## Tetratricopeptide repeat protein 31 (TTC31), Homo sapiens

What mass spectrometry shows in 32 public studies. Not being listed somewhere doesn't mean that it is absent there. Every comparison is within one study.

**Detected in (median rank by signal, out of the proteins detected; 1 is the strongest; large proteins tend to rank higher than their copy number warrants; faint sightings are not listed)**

1321N1 cells	#5400 of 11000 (1 study)
D283 Med cells	#5100 of 9600 (1 study)
lentoid bodies	#4900 of 8700 (1 study)
22Rv1 cells	#4700 of 7300 (1 study)
HT-1080 cells	#5700 of 8900 (1 study)
trophectoderm-like cells	#5800 of 8600 (1 study)
Huh7 cells	#6900 of 11000 (1 study)
HEK293 cells	#7000 of 11000 (1 study)
HCT116 cells	#7400 of 11000 (1 study)

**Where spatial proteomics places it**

nucleus	U2OS cells

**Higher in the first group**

EBV infection (2 days) vs uninfected [primary B cells isolated from human peripheral blood and cultured]: 2.2× (n=3)
EBV infection (4 days) vs uninfected [primary B cells isolated from human peripheral blood and cultured]: 2.5× (n=3)
EBV infection (7 days) vs uninfected [primary B cells isolated from human peripheral blood and cultured]: 2.4× (n=3)
EBV infection (14 days) vs uninfected [primary B cells isolated from human peripheral blood and cultured]: 2.3× (n=3)
embryoid body differentiation vs undifferentiated stem cells [embryoid bodies differentiated from human HS980 embryonic stem cells vs human HS980 embryonic stem cells]: 5.8× (n=3)
MG132 (from 2 h after infection) vs no MG132, in vaccinia virus infection at 12 h [human HFFF-TERT fibroblasts]: 1.7× (n=3)
chronic BRAF-inhibitor resistant vs parental, both DMSO-treated [human K029A melanoma cells]: 1.6× (n=3)
pitavastatin plus GGPP vs pitavastatin alone, in BRAF-inhibitor resistant cells [human K029A melanoma cells]: 1.4× (n=3)
3 nM carfilzomib (16 h) vs DMSO [human OPM2 multiple myeloma cells]: 1.5× (n=3)
MVA infection (12 h) vs mock-infected (12 h) [PMA-differentiated human THP-1 macrophages]: 2.8× (n=2)
MVA infection with cytosine arabinoside (12 h) vs mock-infected (12 h) [PMA-differentiated human THP-1 macrophages]: 3.4× (n=2)
tRNALeu(TAA) transfection vs no tRNA, both with 100 nM camptothecin [human TOV-112D ovarian cancer cells treated with transfection reagent]: 1.6× (n=3)

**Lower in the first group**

6 Gy irradiation (48 h) vs untreated, in PBRM1 knockout cells [human 1BR3-hTERT immortalized fibroblasts]: 2.4× (n=2)
influenza A virus infection (18 h) vs mock [human A549 cells]: 2.3× (n=3)
covalent PIN1 inhibitor CL41 vs DMSO [cultured human cells]: 1.5× (n=2)
covalent PIN1 inhibitor CL71 vs DMSO [cultured human cells]: 1.6× (n=2)
embryoid body differentiation vs undifferentiated stem cells [embryoid bodies differentiated from human H9 embryonic stem cells vs human H9 embryonic stem cells]: 1.4× (n=3)
MLN4924 vs DMSO in cysteine-free medium [human HEK293T cells]: 1.5× (n=4)
RSL3 vs vehicle (DMSO) [human HT-1080 fibrosarcoma cells]: 1.3× (n=3)
serum starvation (0.01% FBS, 1 day) vs complete medium [proliferative early-passage human IMR90 lung fibroblasts]: 1.6× (n=3)
day 7 of neuronal induction vs undifferentiated iPSCs [human iPSC-derived cells carrying doxycycline-inducible NGN2, cultured feeder-free]: quantified only in iPSC (n=3)
day 14 of neuronal induction vs undifferentiated iPSCs [human iPSC-derived cells carrying doxycycline-inducible NGN2, cultured feeder-free]: quantified only in iPSC (n=3)
pitavastatin (24 h) vs DMSO, in BRAF-inhibitor resistant cells [human K029A melanoma cells]: 1.5× (n=3)
long-term estrogen-deprived (LTED) vs parental, both serum-starved and unstimulated [human MCF7 breast cancer cells]: 2.9× (n=3)
WEHI-092 (10 µM, 24 h) vs DMSO [human MDA-MB-231 breast cancer cells]: 3.1× (n=5)
WEHI-092 (6 h) vs DMSO [human MDA-MB-231 breast cancer cells]: 4.7× (n=5)
WEHI-092 (24 h) vs DMSO [human MDA-MB-231 breast cancer cells]: 3.1× (n=5)
IFN-γ (48 h) vs no IFN-γ, both with negative control siRNA [human NCI-H1944 lung adenocarcinoma cells]: 1.7× (n=3)
IFN-γ (24 h) vs no IFN-γ, both with PTP4A1 siRNA [human NCI-H1944 lung adenocarcinoma cells]: 1.3× (n=3)
IFN-γ (48 h) vs no IFN-γ, both with PTP4A1 siRNA [human NCI-H1944 lung adenocarcinoma cells]: 1.3× (n=3)
compound T (48 h) vs DMSO [human NCI-H660 cells]: quantified only in H660 DMSO (n=3)
PRLX-93936 (500 nM, 10 h) vs DMSO [human PANC-1 pancreatic cancer cells]: 2.1× (n=3)
5 uM brequinar (24 h) vs DMSO [human PaTu-8988T pancreatic cancer cells]: 1.6× (n=3)
ZNF217 knockout vs wild type [human RC-K8 lymphoma cell clones]: 1.3× (n=4)
differentiation for 10 days vs undifferentiated, wild type [human SH-SY5Y neuroblastoma cells]: 2× (n=3)
2% DMSO vs N2B27 medium without DMSO [human naive pluripotent stem cells differentiated in 2D culture toward trophectoderm]: 1.6×

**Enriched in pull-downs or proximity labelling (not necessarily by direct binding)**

PSMA4-miniTurbo pull-down vs miniTurbo-only control pull-down, both untreated [streptavidin pull-downs of biotinylated proteins from human HEK293 (Flp-In T-REx) cells expressing PSMA4-miniTurbo vs streptavidin pull-downs of biotinylated proteins from human HEK293 (Flp-In T-REx) cells expressing miniTurbo alone]: 2.9× (n=4)

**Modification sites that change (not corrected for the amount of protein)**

S278 phosphorylation (Q49AM3): 10% serum (10 min) vs untreated [human DLD-1 cells]: 9.2× lower (n=4)
S278 phosphorylation (Q49AM3): vvDD-IL2 vaccinia virus infection vs mock [human PANC-1 pancreatic carcinoma cells]: 1.3× lower (n=4)
S288 phosphorylation (Q49AM3): 10% serum (10 min) vs untreated [human BT-474 cells]: 3.8× higher (n=4)
S294 phosphorylation (Q49AM3): 30 min anti-IgM stimulation vs unstimulated, both with DMSO solvent [human BL-2 Burkitt lymphoma cells]: 2.5× lower (n=2)